== S1 RNA-binding domain-containing protein 1 (Srbd1) in Mus musculus [Q497V5] ==

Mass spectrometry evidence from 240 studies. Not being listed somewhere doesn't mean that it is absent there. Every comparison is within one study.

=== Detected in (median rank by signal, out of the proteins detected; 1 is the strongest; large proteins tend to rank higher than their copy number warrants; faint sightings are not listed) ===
immortalized macrophages [#860 of 4900 (1 study)]
Hoxb8-derived macrophages [#920 of 4300 (1 study)]
spermatocytes [#1300 of 7000 (1 study)]
lymph node T cells [#1400 of 7000 (1 study)]
MH22a cells [#1400 of 6300 (1 study)]
cardiac outflow tract [#1500 of 6200 (1 study)]
B16-F10 cells [#1800 of 7400 (1 study)]
intestinal crypts [#1400 of 4100 (1 study)]
pluripotent stem cells [#1800 of 7000 (1 study)]
inhibitory forebrain neurons [#1300 of 3800 (1 study)]
mammary tumor cells [#1100 of 2700 (1 study)]
spleen B cells [#1700 of 5900 (2 studies, 1500 to 1800)]
KP-1 cells [#1400 of 3600 (1 study)]
spermatogonia [#1800 of 5900 (2 studies, 1500 to 2000)]
embryo head [#2000 of 7400 (1 study)]
bone marrow pro/pre-B cells [#1500 of 4200 (1 study)]
MIN6 cells [#2200 of 8300 (1 study)]
Th17 cells [#1900 of 6000 (1 study)]
NSC-34 cells [#1900 of 6300 (1 study)]
B cells [#1900 of 6000 (3 studies, 1500 to 2400)]
MutuDC cells [#2000 of 6400 (1 study)]
naive CD4+ T cells [#1600 of 4200 (2 studies, 1100 to 2100)]
Th2 cells [#2100 of 7200 (2 studies, 2100 to 2200)]
activated CD4+ T cells [#1700 of 4600 (2 studies, 1600 to 1900)]
activated B cells [#2200 of 7800 (2 studies, 2000 to 2500)]
mIMCD-3 cells [#1700 of 4700 (1 study)]
CLU177 cells [#1700 of 4100 (1 study)]
naive CD8+ T cells [#1800 of 4700 (2 studies, 1600 to 2100)]
retinal progenitor cells [#1800 of 4700 (1 study)]
E0771 cells [#2100 of 6000 (1 study)]
cancer-associated fibroblasts [#2100 of 5500 (1 study)]
preosteoclasts [#2100 of 5600 (1 study)]
N9 microglia [#2300 of 6300 (1 study)]
neocortex [#2100 of 5100 (1 study)]
fetal liver HSPCs [#1700 of 3300 (1 study)]
glomeruli [#3000 of 9700 (1 study)]
T cells [#2400 of 6100 (3 studies, 1800 to 2900)]
CD8+ T cells [#2500 of 6800 (10 studies, middle half 2400 to 3000)]
thymus [#2700 of 7800 (3 studies, 1500 to 3600)]
ML-1 cells [#2600 of 7000 (1 study)]
peritoneal exudate cells [#2100 of 4700 (1 study)]
fibroblasts [#2500 of 6400 (2 studies, 2000 to 3000)]
primary myoblasts [#2200 of 5000 (2 studies, 1800 to 2600)]
natural killer cells [#2100 of 4600 (1 study)]
microglia [#2500 of 6100 (4 studies, 340 to 3600)]
mini-oocytes [#2500 of 6000 (1 study)]
embryonic stem cells [#2300 of 5000 (20 studies, middle half 1700 to 2800)]
preMegE bone marrow progenitors [#2100 of 4200 (1 study)]
hepatoma cells [#3100 of 8600 (1 study)]
KPK cells [#2000 of 3700 (1 study)]
cortical GFP-negative cells [#2300 of 4700 (1 study)]
cortical neurons (Mus musculus with West Nile virus) [#2400 of 4800 (1 study)]
neural stem cells [#2800 of 6500 (2 studies, 2400 to 3200)]
embryonic fibroblasts [#2900 of 6700 (15 studies, middle half 2600 to 3300)]
glomerular endothelial cells [#2200 of 4000 (1 study)]
bone marrow-derived macrophages [#3000 of 7200 (2 studies, 2400 to 3500)]
blood progenitor cells [#3200 of 8300 (1 study)]
forebrain [#3100 of 7600 (1 study)]
kidney glomerulus [#3300 of 8800 (1 study)]
Ba/F3 cells [#2600 of 5300 (2 studies, 2500 to 2700)]
embryo [#2700 of 5700 (1 study)]
LM3 cells [#2800 of 5800 (1 study)]
bone marrow inflammatory monocytes [#3000 of 6700 (1 study)]
marginal zone B cells [#2600 of 4900 (1 study)]
splenic marginal zone B cells [#2600 of 4900 (1 study)]
gastruloids [#2600 of 5000 (1 study)]
IMG microglial cells [#3300 of 7700 (2 studies, 3100 to 3400)]
ovary [#3100 of 6900 (2 studies, 1100 to 5200)]
CD4+ T cells [#3200 of 7100 (6 studies, 1500 to 3600)]
NIH-3T3 cells [#3100 of 6800 (3 studies, 2800 to 3200)]
MEF cells [#2700 of 5100 (1 study)]
anterior presomitic mesoderm [#3300 of 7500 (1 study)]
astrocytes [#3100 of 6800 (2 studies, 1900 to 4400)]
cortical astrocytes [#3100 of 6500 (1 study)]
round spermatids [#3200 of 7000 (1 study)]
head [#2900 of 5800 (1 study)]
CGR8 cells [#3000 of 6000 (1 study)]
induced regulatory T cells [#2400 of 3800 (1 study)]
C2C12 cells [#3300 of 7200 (1 study)]
spinal cord macrophages [#3600 of 8400 (1 study)]
preCFU-E bone marrow progenitors [#2600 of 4400 (1 study)]
colon epithelial cells [#3100 of 6200 (2 studies)]
somites [#3400 of 7500 (1 study)]
LLC cells [#3000 of 5500 (1 study)]
lung tumor [#2700 of 4400 (1 study)]
cytotoxic T cells [#3300 of 6600 (5 studies, 2800 to 3600)]
glomerulus [#3500 of 7400 (2 studies, 3100 to 4000)]
muscle stem cells [#3200 of 5800 (2 studies, 3000 to 3400)]
posterior presomitic mesoderm [#3600 of 7400 (1 study)]
blood myeloid cells [#3200 of 6000 (1 study)]
pancreatic islets [#3900 of 8500 (2 studies, 3200 to 4500)]
AML cells [#3100 of 5600 (1 study)]
lineage-negative bone marrow cells [#2700 of 4000 (1 study)]
hematopoietic progenitor cells [#3500 of 6600 (1 study)]
peritoneal mast cells [#3000 of 4700 (1 study)]
liver [#3500 of 6300 (22 studies, middle half 3000 to 4000)]
Hepa 1-6 cells [#3900 of 7800 (1 study)]
T-cell blasts [#2800 of 4100 (1 study)]
Hoxb8 progenitor cells [#3100 of 4800 (1 study)]
forebrain excitatory neurons [#3100 of 4700 (1 study)]
BMA3.1A7 cells [#3400 of 5500 (1 study)]
spinal cord stem cell cultures [#3200 of 4900 (1 study)]
hepatocytes [#3900 of 7100 (2 studies, 3800 to 3900)]
Neuro-2a cells [#4000 of 7200 (2 studies, 3700 to 4200)]
cortical neurons [#3500 of 5500 (5 studies, 1900 to 4100)]
spleen [#4200 of 8200 (6 studies, 2600 to 5400)]
spinal cord neural stem cells [#3500 of 5400 (1 study)]
kidney [#4200 of 7500 (4 studies, 3200 to 5100)]
B16 cells [#3600 of 5600 (1 study)]
podocytes [#4300 of 7400 (1 study)]
immortalized bone marrow-derived macrophages [#4000 of 6300 (1 study)]
colon epithelium (Mus musculus with Citrobacter rodentium) [#4100 of 6300 (1 study)]
brain endothelial cells [#4400 of 7200 (1 study)]
pancreatic cancer cells [#4400 of 7100 (1 study)]
small cell lung cancer cells [#4000 of 5700 (1 study)]
BV-2 cells [#4200 of 6200 (3 studies, 3100 to 4600)]
primary neurons [#5100 of 9200 (1 study)]
J774A.1 cells [#4100 of 5900 (1 study)]
brain [#5200 of 9400 (3 studies, 3900 to 5500)]
striatum [#5100 of 8800 (1 study)]
retina [#4200 of 6100 (3 studies, 3300 to 5100)]
lung [#4600 of 7000 (9 studies, middle half 3400 to 5000)]
colon [#5200 of 8800 (3 studies, 5200 to 6000)]
splenic red pulp macrophages [#4500 of 6400 (1 study)]
intestinal epithelial cells [#4900 of 7300 (1 study)]

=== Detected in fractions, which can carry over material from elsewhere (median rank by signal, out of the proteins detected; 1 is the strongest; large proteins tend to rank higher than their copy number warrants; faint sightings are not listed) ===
liver, pericentric heterochromatin [#360 of 2100 (1 study)]
bone marrow, cytoplasm [#670 of 7300 (1 study)]
embryonic stem cells, nuclear extract [#490 of 3800 (1 study)]
pluripotent stem cells, chromatin [#620 of 5600 (1 study)]
embryonic fibroblasts, chromatin gradient fraction 4 [#420 of 1900 (1 study)]
leptotene/zygotene spermatocytes, chromatin [#410 of 1700 (1 study)]
embryonic stem cells, mitotic chromosomes [#680 of 3100 (1 study)]
embryonic stem cells, chromatin [#780 of 3900 (4 studies, 590 to 960)]
T-cell blasts, exosomes [#790 of 3100 (1 study)]
retina photoreceptor segments, photoreceptor segments [#840 of 3000 (1 study)]
early differentiated embryonic stem cells, chromatin [#1000 of 4200 (1 study)]
embryonic stem cells, nucleus [#1300 of 5400 (2 studies, 1000 to 1500)]

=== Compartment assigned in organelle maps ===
nucleus, including nuclear pore complex [cortical neurons]
nuclear chromatin [E14TG2a cells]
chromatin [E14TG2a cells]

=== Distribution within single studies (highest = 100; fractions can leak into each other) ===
microglia 100, BV-2 cells 22, cultured microglia 6
fractions of neural stem cells: nucleus 100, cytosol 37, whole 32

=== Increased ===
CYLD-deficient vs wild-type, day 4 of reprogramming, in mouse embryonic fibroblasts and early iPSC colonies during reprogramming with Yamanaka factors: 1.9-fold (n=3)
day 3 vs day 0 of reprogramming, wild-type, in mouse embryonic fibroblasts and early iPSC colonies during reprogramming with Yamanaka factors: 1.6-fold (n=3)
Clpp knockout vs control, both with non-targeting siRNA, in immortalized mouse embryonic fibroblasts: 1.6-fold (n=3)
2iL to serum/LIF for 3 days vs 2iL, in mouse E14Tg2a embryonic stem cells: 1.6-fold (n=3)
2iL to serum/LIF for 7 days vs 2iL, in mouse E14Tg2a embryonic stem cells: 1.5-fold (n=3)
Slc33a1 knockout with empty vector vs Slc33a1 cDNA add-back, in Slc33a1 knockout KPK mouse lung cancer cells: 1.4-fold (n=3)
APP NL-G-F knock-in vs wild type, 12 months old, in CD11b-positive microglia isolated from cerebrum of mice: 2.3-fold (n=3)
E15.5 vs E14, in neocortex lysate of CD-1 mice: 2.4-fold (n=3)
postnatal day 15 vs day 10, in oocytes isolated from mouse ovaries: 2.1-fold (n=6)
zygotene vs leptotene spermatocytes, in sorted male germ cells from mouse testis: 2.7-fold (n=3)

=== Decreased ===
activated vs naive, in primary B cells from mouse lymph nodes: 2.4-fold (n=3)
anti-CD40 (40 h) vs naive, in B cells purified from lymph nodes of adult C57BL/6 mice: 3-fold (n=3)
anti-CD40 + IL-4 (40 h) vs naive, in B cells purified from lymph nodes of adult C57BL/6 mice: 3.3-fold (n=3)
anti-IgM (40 h) vs naive, in B cells purified from lymph nodes of adult C57BL/6 mice: 2.6-fold (n=3)
anti-IgM + anti-CD40 (40 h) vs naive, in B cells purified from lymph nodes of adult C57BL/6 mice: 3.1-fold (n=3); this study has 2 more such comparisons
Compound 27 Elovl1 inhibitor (5 days) vs vehicle, in cytoplasmic fraction of bone marrow cells from INR leukemic mice co-cultured with bone marrow endothelial cells: 1.9-fold (n=3)
Compound 27 Elovl1 inhibitor (7 days) vs vehicle, in membrane fraction of bone marrow cells from INR leukemic mice co-cultured with bone marrow endothelial cells: 2.1-fold (n=3)
C. rodentium-attached vs non-attached cells, wild-type infection at 6 dpi, in EpCAM+ colonic epithelial cells sorted from distal colon of C57BL/6 mice: 1.4-fold (n=3)
C. rodentium-attached vs non-attached cells, CRM12 infection at 6 dpi, in EpCAM+ colonic epithelial cells sorted from distal colon of C57BL/6 mice: 1.3-fold (n=3)
6-AN/Cys@ZIF-8 (24 h) vs untreated, in mouse Hepa1-6 hepatoma cells: 2.3-fold (n=4)
hypoxia (10% O2) 24 h vs normoxia, in mouse HL-1 cardiomyocyte cells: 5.7-fold (n=3)
LPS (6 h) vs untreated, in immortalized mouse macrophages (wild type): 1.9-fold (n=3)
LPS (24 h) vs untreated, in immortalized mouse macrophages (wild type): 1.8-fold (n=3)
LPS (6 h) vs untreated, in MARCKS knockout cells, in immortalized mouse macrophages with CRISPR MARCKS knockout: 1.6-fold (n=3)
LPS (24 h) vs untreated, in MARCKS knockout cells, in immortalized mouse macrophages with CRISPR MARCKS knockout: 1.8-fold (n=3)
differentiated enterocyte-like state (Wnt inhibition with IWP-2) vs crypt-like state (Wnt stimulation with CHIR99021), in mini-gut organoids grown from mouse Lgr5+ intestinal stem cells in Matrigel: 2-fold (n=3)
differentiated (Wnt inhibition, IWP-2) vs crypt-like (Wnt stimulation, CHIR99021), in mini-gut organoids grown in Matrigel from mouse Lgr5+ intestinal stem cells: 1.8-fold (n=3)
4 weeks vs 1 week of age, in kidney of C57BL/6J mice: 1.9-fold (n=10)
ethanol vs untreated, in Bbs4 knockout cells, in mouse kidney medullary (KM) cells: quantified only in Bbs4 KO untreated (n=3)
hepatocyte Tsc1 knockout with RagA GTP vs wild type, in livers of adult female mice after 24 h fasting: 1.3-fold (n=4)
Neisseria OMVs (50 µg/mL, 24 h) vs PBS, in mouse macrophages in culture: 1.9-fold (n=3)
postnatal day 5 vs day 2, in oocytes isolated from mouse ovaries: 9.9-fold (n=6)
IFN-γ and LPS (24 h) vs untreated, in mouse RAW264.7 macrophage cell line: 2.3-fold (n=3, technical repeats)
early pachytene vs zygotene spermatocytes, in sorted male germ cells from mouse testis: 1.6-fold (n=3)

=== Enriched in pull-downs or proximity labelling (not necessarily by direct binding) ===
Klf2 pull-down vs control pull-down, in nuclear extracts of mouse embryonic stem cells incubated with beads: 2.6-fold (n=2, technical repeats)
BMAL1 pull-down vs IgG control, ZT4, in chromatin immunoprecipitates from formaldehyde-crosslinked lung of C57BL/6N mice: 3-fold (n=3)
BMAL1 pull-down vs IgG control, ZT7, in chromatin immunoprecipitates from formaldehyde-crosslinked lung of C57BL/6N mice: 6.6-fold (n=3)
CLOCK pull-down vs IgG control, ZT7, in chromatin immunoprecipitates from formaldehyde-crosslinked lung of C57BL/6N mice: 6.6-fold (n=3)
wild-type SFPQ pull-down vs empty vector, in co-immunoprecipitations from mouse N2A cells expressing HA-tagged human SFPQ variants or empty vector: 2.5-fold (n=4)
altSFPQ pull-down vs empty vector, in co-immunoprecipitations from mouse N2A cells expressing HA-tagged human SFPQ variants or empty vector: 3-fold (n=4)
NLS-truncated SFPQ pull-down vs empty vector, in co-immunoprecipitations from mouse N2A cells expressing HA-tagged human SFPQ variants or empty vector: 2.7-fold (n=4)
Biotin-pd7SK pull-down vs scrambled Biotin-scr control, in streptavidin pull-downs with biotinylated RNA oligonucleotides from lysate of mouse NSC-34 cells: 36-fold (n=3)

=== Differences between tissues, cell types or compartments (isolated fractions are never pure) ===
kidney vs liver, ZT7, in Mus musculus nuclear extract: 3-fold lower (n=3)
pericentric heterochromatin vs whole nuclei, liver, in Mus musculus liver: 36-fold higher (n=3)
liver vs brain, in Mus musculus: 1.6-fold higher (n=2)
mesangial cells vs endothelial cells, in Mus musculus: 2.8-fold lower (n=5)
nucleus vs whole cell input, in mouse neural stem cells: 3.1-fold higher (n=4)
nucleus vs cytosol, in mouse neural stem cells: 2.7-fold higher (n=4)
podocytes vs endothelial cells, in Mus musculus: 3.2-fold lower (n=5)
preCFU-E vs preMegE, both wild type, in Mus musculus: 1.6-fold lower (n=3)
outer nuclear layer vs photoreceptor segments, in control mice, in Mus musculus: 6-fold lower (n=6)
TIS vs parental cell lysate, in Mus musculus T-cell blasts: 4.7-fold higher (n=3)
exosomes vs parental cell lysate, in Mus musculus T-cell blasts: 27-fold higher (n=3)
TIS vs parental cell lysate, in Mus musculus T-cell blasts: 15-fold higher (n=3)
thymus vs spleen, in Mus musculus: quantified only in thymus (n=3)

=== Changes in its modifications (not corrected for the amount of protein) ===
S139 phosphorylation (Q497V5): ruxolitinib and EPO vs EPO alone, wild-type JAK2, in mouse Ba/F3 pro-B cells expressing JAK2: 1.7-fold higher (n=4)
S165 phosphorylation (Q497V5): Ybx1 shRNA knockdown vs non-targeting shRNA, in mouse Ba/F3 pro-B cells expressing JAK2 V617F: 2.1-fold higher (n=4)
S165 phosphorylation (Q497V5): HBSS starvation (1 h) vs fed DMEM, in ULK1-re-expressing cells, in ULK1/ULK2 double knockout mouse embryonic fibroblasts: 1.7-fold higher (n=5)
S168 phosphorylation (Q497V5): ruxolitinib and EPO vs EPO alone, wild-type JAK2, in mouse Ba/F3 pro-B cells expressing JAK2: 1.9-fold higher (n=4)
S168 phosphorylation (Q497V5): Ybx1 shRNA knockdown vs non-targeting shRNA, in mouse Ba/F3 pro-B cells expressing JAK2 V617F: 1.5-fold higher (n=4)
S174 phosphorylation (Q497V5): JAK2 V617F vs wild-type JAK2, both untreated, in mouse Ba/F3 pro-B cells expressing JAK2: quantified only in V617F untreated (n=4)
S174 phosphorylation (Q497V5): quizartinib (24 h) vs untreated, in mouse Ba/F3 cells expressing FLT3-ITD with the insertion in the juxtamembrane domain: 2-fold lower (n=4)
S174 phosphorylation (Q497V5): HBSS starvation (1 h) vs fed DMEM, in ULK1-re-expressing cells, in ULK1/ULK2 double knockout mouse embryonic fibroblasts: 1.8-fold lower (n=5)
S174 phosphorylation (Q497V5): p38a deletion (4-hydroxytamoxifen) vs ethanol vehicle, in mouse mammary tumour cells with a conditional p38a (Mapk14) allele, SILAC-labelled cultures, phosphopeptide-enriched: 1.8-fold lower (n=7)
S174 phosphorylation (Q497V5): day 3 vs day 1 after plating, wild-type Erk1, in mouse NIH3T3 cell clones stably expressing human Erk1: 3.1-fold lower (n=3)
S174 phosphorylation (Q497V5): day 3 vs day 1 after plating, Erk1 R84H, in mouse NIH3T3 cell clones stably expressing human Erk1: 2.2-fold lower (n=3)
S483 and/or S487 phosphorylation (Q497V5): p38a deletion (4-hydroxytamoxifen) vs ethanol vehicle, in mouse mammary tumour cells with a conditional p38a (Mapk14) allele, SILAC-labelled cultures, phosphopeptide-enriched: 2.5-fold higher (n=7)
S89 phosphorylation (Q497V5): HBSS starvation (1 h) vs fed DMEM, in ULK1-re-expressing cells, in ULK1/ULK2 double knockout mouse embryonic fibroblasts: 2-fold lower (n=5)
S89 phosphorylation (Q497V5): day 3 vs day 1 after plating, wild-type Erk1, in mouse NIH3T3 cell clones stably expressing human Erk1: 2.7-fold lower (n=3)
S950 phosphorylation (UID29176): 0.1 Gy X-rays vs unirradiated, 0.5 h after irradiation, in mouse IB10 embryonic stem cells: 2.6-fold lower (n=6)
S951 phosphorylation (Q497V5): EPO vs untreated, wild-type JAK2, in mouse Ba/F3 pro-B cells expressing JAK2: 2-fold higher (n=4)
S951 phosphorylation (Q497V5): ruxolitinib and EPO vs EPO alone, wild-type JAK2, in mouse Ba/F3 pro-B cells expressing JAK2: 3.6-fold lower (n=4)